# Centrosomal protein 85 (Cep85) in Rattus norvegicus [A0A0G2JUV7]

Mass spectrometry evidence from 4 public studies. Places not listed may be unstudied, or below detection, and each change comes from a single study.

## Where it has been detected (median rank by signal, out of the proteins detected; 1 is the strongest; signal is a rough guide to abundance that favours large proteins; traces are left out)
- spermatocytes — rank 2200 of 4300 (1 study)
- heart — rank 4300 of 6700 (1 study)
- heart primordium — rank 4500 of 7200 (1 study)
- INS-1E cells — rank 6700 of 10000 (1 study)